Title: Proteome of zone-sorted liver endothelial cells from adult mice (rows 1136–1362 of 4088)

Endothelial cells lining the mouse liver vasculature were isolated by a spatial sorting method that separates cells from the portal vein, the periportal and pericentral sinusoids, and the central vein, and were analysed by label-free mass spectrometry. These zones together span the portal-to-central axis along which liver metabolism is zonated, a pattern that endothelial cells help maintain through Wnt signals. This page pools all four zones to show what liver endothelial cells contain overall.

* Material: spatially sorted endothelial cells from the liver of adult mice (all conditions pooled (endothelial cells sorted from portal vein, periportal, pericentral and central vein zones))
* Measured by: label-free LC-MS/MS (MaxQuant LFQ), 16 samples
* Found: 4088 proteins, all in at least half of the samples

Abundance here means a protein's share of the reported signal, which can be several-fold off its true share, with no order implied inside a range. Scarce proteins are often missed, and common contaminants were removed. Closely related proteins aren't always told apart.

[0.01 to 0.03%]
gene	description
Aak1	AP2-associated protein kinase 1
Abcf1	ATP-binding cassette sub-family F member 1
Abhd16a	Phosphatidylserine lipase ABHD16A
Acadm	Medium-chain specific acyl-CoA dehydrogenase, mitochondrial
Acads	Short-chain specific acyl-CoA dehydrogenase, mitochondrial
Acadsb	Short/branched chain specific acyl-CoA dehydrogenase, mitochondrial
Acin1	Apoptotic chromatin condensation inducer in the nucleus
Acot9/Acot10	Acyl-coenzyme A thioesterase 9, mitochondrial
Afdn	Afadin
Afg2a	ATPase family gene 2 protein homolog A
Ahcyl1	S-adenosylhomocysteine hydrolase-like protein 1
Akt1	RAC-alpha serine/threonine-protein kinase
Aldh4a1	Delta-1-pyrroline-5-carboxylate dehydrogenase, mitochondrial
Ap1m1	AP-1 complex subunit mu-1
Ap2s1	AP-2 complex subunit sigma
Apeh	Acylamino-acid-releasing enzyme
Arpc3	Actin-related protein 2/3 complex subunit 3
Arpc5	Actin-related protein 2/3 complex subunit 5
As3mt	Arsenite methyltransferase
Atp5pd	ATP synthase peripheral stalk subunit d, mitochondrial
Baz1b	Tyrosine-protein kinase BAZ1B
Bcap31	B-cell receptor-associated protein 31
Bicd2	Protein bicaudal D homolog 2
Bub3	Mitotic checkpoint protein BUB3
Calcrl	Calcitonin gene-related peptide type 1 receptor
Casp1	Caspase-1
Cbx3	Chromobox protein homolog 3
Ccdc47	PAT complex subunit CCDC47
Ccdc93	Coiled-coil domain-containing protein 93
Cdk17	Cyclin-dependent kinase 17
Cmtr1	Cap-specific mRNA (nucleoside-2'-O-)-methyltransferase 1
Cnot1	CCR4-NOT transcription complex subunit 1
Col1a1	Collagen alpha-1(I) chain
Colgalt1	Procollagen galactosyltransferase 1
Cope	Coatomer subunit epsilon
Copg2	Coatomer subunit gamma-2
Cops2	COP9 signalosome complex subunit 2
Cpsf6	Cleavage and polyadenylation specificity factor subunit 6
Cryl1	Lambda-crystallin homolog
Cryz	Quinone oxidoreductase
Cstb	Cystatin-B
Ctbp2	C-terminal-binding protein 2
Cul5	Cullin-5
Cyc1	Cytochrome c1, heme protein, mitochondrial
Cyp20a1	Cytochrome P450 20A1
Dbi	Acyl-CoA-binding protein
Dcps	m7GpppX diphosphatase
Ddx19a	ATP-dependent RNA helicase DDX19A
Ddx23	Probable ATP-dependent RNA helicase DDX23
Ddx46	Probable ATP-dependent RNA helicase DDX46
Dennd3	DENN domain-containing protein 3
Dgkz	Diacylglycerol kinase zeta
Dhrs7	Dehydrogenase/reductase SDR family member 7
Dnaja2	DnaJ homolog subfamily A member 2
Dnajc10	DnaJ homolog subfamily C member 10
Eci1	Enoyl-CoA delta isomerase 1, mitochondrial
Eif3e	Eukaryotic translation initiation factor 3 subunit E
Eif3f	Eukaryotic translation initiation factor 3 subunit F
Eif3g	Eukaryotic translation initiation factor 3 subunit G
Eif3h	Eukaryotic translation initiation factor 3 subunit H
Eif3i	Eukaryotic translation initiation factor 3 subunit I
Eif4a3	Eukaryotic initiation factor 4A-III
Eif4g2	Eukaryotic translation initiation factor 4 gamma 2
Eif5	Eukaryotic translation initiation factor 5
Ephb4	Ephrin type-B receptor 4
Ero1a	ERO1-like protein alpha
Etf1	Eukaryotic peptide chain release factor subunit 1
Etfb	Electron transfer flavoprotein subunit beta
Fbl	rRNA 2'-O-methyltransferase fibrillarin
Fkbp4	Peptidyl-prolyl cis-trans isomerase FKBP4
Fut11	GDP-fucose protein O-fucosyltransferase 4
G3bp2	Ras GTPase-activating protein-binding protein 2
Gaa	Lysosomal alpha-glucosidase
Galc	Galactocerebrosidase
Gapvd1	GTPase-activating protein and VPS9 domain-containing protein 1
Gc	Vitamin D-binding protein
Glo1	Lactoylglutathione lyase
Glrx3	Glutaredoxin-3
Gnai3	Guanine nucleotide-binding protein G(i) subunit alpha-3
H2az2/H2az1	Histone H2A.V
Hars1	Histidine--tRNA ligase, cytoplasmic
Herc4	Probable E3 ubiquitin-protein ligase HERC4
Homer3	Homer protein homolog 3
Hprt1	Hypoxanthine-guanine phosphoribosyltransferase
Hsd17b12	Very-long-chain 3-oxoacyl-CoA reductase
Hsph1	Heat shock protein 105 kDa
Hyal2	Hyaluronidase-2
Icam2	Intercellular adhesion molecule 2
Idh3a	Isocitrate dehydrogenase [NAD] subunit alpha, mitochondrial
Impdh1	Inosine-5'-monophosphate dehydrogenase 1
Impdh2	Inosine-5'-monophosphate dehydrogenase 2
Inpp5d	Phosphatidylinositol 3,4,5-trisphosphate 5-phosphatase 1
Inppl1	Phosphatidylinositol 3,4,5-trisphosphate 5-phosphatase 2
Isg15	Ubiquitin-like protein ISG15
Itpkb	Kinase
Kif13b	Kinesin-like protein
Kit	Mast/stem cell growth factor receptor Kit
Kras	GTPase KRas
Lamc1	Laminin subunit gamma-1
Lars1	Leucine--tRNA ligase, cytoplasmic
Lnpep	Leucyl-cystinyl aminopeptidase
Lpcat1	Lysophosphatidylcholine acyltransferase 1
Luc7l2	Putative RNA-binding protein Luc7-like 2
Lxn	Latexin
Map2k1	Dual specificity mitogen-activated protein kinase kinase 1
Map4k4	Mitogen-activated protein kinase kinase kinase kinase 4
Map7d1	MAP7 domain-containing protein 1
Mat2a	S-adenosylmethionine synthase isoform type-2
Mavs	Mitochondrial antiviral-signaling protein
Mcm3	DNA replication licensing factor MCM3
Mcu	Calcium uniporter protein, mitochondrial
Mertk	Tyrosine-protein kinase Mer
Mia3	Transport and Golgi organization protein 1 homolog
Micall2	MICAL-like protein 2
Mmut	Methylmalonyl-CoA mutase, mitochondrial
Mndal	Myeloid cell nuclear differentiation antigen-like protein
Myl6	Myosin light polypeptide 6
Naa15	N-alpha-acetyltransferase 15, NatA auxiliary subunit
Nap1l1	Nucleosome assembly protein 1-like 1
Nars1	Asparagine--tRNA ligase, cytoplasmic
Naxe	NAD(P)H-hydrate epimerase
Ndufs2	NADH dehydrogenase [ubiquinone] iron-sulfur protein 2, mitochondrial
Nfkb1	Nuclear factor NF-kappa-B p105 subunit
Nif3l1	NIF3-like protein 1
Nisch	Nischarin
Nit2	Omega-amidase NIT2
Nploc4	Nuclear protein localization protein 4 homolog
Nudc	Nuclear migration protein nudC
Nup133	Nuclear pore complex protein Nup133
Nup160	Nuclear pore complex protein Nup160
Osbpl8	Oxysterol-binding protein-related protein 8
Osbpl9	Oxysterol-binding protein-related protein 9
Oxsr1	Serine/threonine-protein kinase OSR1
Pafah1b2	Platelet-activating factor acetylhydrolase IB subunit alpha2
Parp14	Protein mono-ADP-ribosyltransferase PARP14
Pck2	Phosphoenolpyruvate carboxykinase [GTP], mitochondrial
Pdhb	Pyruvate dehydrogenase E1 component subunit beta, mitochondrial
Pfkp	ATP-dependent 6-phosphofructokinase, platelet type
Pgm1	Phosphoglucomutase-1
Pip5k1c	Phosphatidylinositol 4-phosphate 5-kinase type-1 gamma
Pkn1	Serine/threonine-protein kinase N1
Plcb4	Phosphoinositide phospholipase C
Plekhg1	Pleckstrin homology domain containing, family G (with RhoGef domain) member 1
Pon2	Serum paraoxonase/arylesterase 2
Ppfibp1	Liprin-beta-1
Ppm1g	Protein phosphatase 1G
Ppp1cb	Serine/threonine-protein phosphatase PP1-beta catalytic subunit
Ppp1r12c	Protein phosphatase 1 regulatory subunit 12C
Ppp3ca	Protein phosphatase 3 catalytic subunit alpha
Ppp5c	Serine/threonine-protein phosphatase 5
Ppp6r1	Serine/threonine-protein phosphatase 6 regulatory subunit 1
Ppp6r3	Serine/threonine-protein phosphatase 6 regulatory subunit 3
Prpf31	U4/U6 small nuclear ribonucleoprotein Prp31
Prpf4	U4/U6 small nuclear ribonucleoprotein Prp4
Prrc2c	Protein PRRC2C
Psap	Prosaposin
Psmb3	Proteasome subunit beta type-3
Psmd6	26S proteasome non-ATPase regulatory subunit 6
Ptges3	Prostaglandin E synthase 3
Pxdn	Peroxidasin homolog
Rab3gap1	Rab3 GTPase-activating protein catalytic subunit
Rab3gap2	Rab3 GTPase-activating protein non-catalytic subunit
Rabgap1	Rab GTPase-activating protein 1
Rad23b	UV excision repair protein RAD23 homolog B
Rangap1	Ran GTPase-activating protein 1
Rapgef2	Rap guanine nucleotide exchange factor 2
Raph1	Ras association (RalGDS/AF-6) and pleckstrin homology domains 1
Rasa1	Ras GTPase-activating protein 1
Rcc1	Regulator of chromosome condensation
Rcn2	Reticulocalbin-2
Rock2	Rho-associated protein kinase 2
Rpa1	Replication protein A 70 kDa DNA-binding subunit
Rpl18	Large ribosomal subunit protein eL18
Rpl23	Large ribosomal subunit protein uL14
Rpl27	Large ribosomal subunit protein eL27
Rps10	Small ribosomal subunit protein eS10
Rps20	Small ribosomal subunit protein uS10
Rps6ka3	Ribosomal protein S6 kinase alpha-3
Rps9	Small ribosomal subunit protein uS4
Sart1	U4/U6.U5 tri-snRNP-associated protein 1
Sbds	Ribosome maturation protein SBDS
Scamp3	Secretory carrier-associated membrane protein 3
Sec13	Protein SEC13 homolog
Sec22b	Vesicle-trafficking protein SEC22b
Sephs1	Selenide, water dikinase 1
Sfxn3	Sideroflexin-3
Slc12a9	Solute carrier family 12 member 9
Slc25a24	Mitochondrial adenyl nucleotide antiporter SLC25A24
Slc9a1	Sodium/hydrogen exchanger 1
Snrnp70	U1 small nuclear ribonucleoprotein 70 kDa
Snx12	Sorting nexin-12
Sorbs1	Sorbin and SH3 domain-containing protein 1
Srp54	Signal recognition particle subunit SRP54
Srp68	Signal recognition particle subunit SRP68
Srsf5	Serine/arginine-rich splicing factor 5
Stat6	Signal transducer and transcription activator 6
Stim1	Stromal interaction molecule 1
Stx2	Syntaxin-2
Stxbp3	Syntaxin-binding protein 3
Sucla2	Succinate--CoA ligase [ADP-forming] subunit beta, mitochondrial
Supt6h	Transcription elongation factor SPT6
Sympk	Symplekin
Tanc1	Protein TANC1
Tcerg1	Transcription elongation regulator 1
Tecpr1	Tectonin beta-propeller repeat-containing protein 1
Tek	Receptor protein-tyrosine kinase
Thoc2	THO complex subunit 2
Thop1	Thimet oligopeptidase
Tm9sf3	Transmembrane 9 superfamily member 3
Tom1l2	TOM1-like protein 2
Trap1	Heat shock protein 75 kDa, mitochondrial
Trim47	E3 ubiquitin-protein ligase TRIM47
Trip10	Cdc42-interacting protein 4
Txnl1	Thioredoxin-like protein 1
U2af1	Splicing factor U2AF 35 kDa subunit
Uaca	Uveal autoantigen with coiled-coil domains and ankyrin repeats
Uba3	NEDD8-activating enzyme E1 catalytic subunit
Ubtf	Nucleolar transcription factor 1
Ushbp1	Harmonin-binding protein USHBP1
Usp14	Ubiquitin carboxyl-terminal hydrolase 14
Usp4	Ubiquitin carboxyl-terminal hydrolase 4
Vapa	Vesicle-associated membrane protein-associated protein A
Vps18	Vacuolar protein sorting-associated protein 18 homolog
Vps29	Vacuolar protein sorting-associated protein 29
Wdr11	WD repeat-containing protein 11
Xrn2	5'-3' exoribonuclease 2
Zc3hav1	Zinc finger CCCH-type antiviral protein 1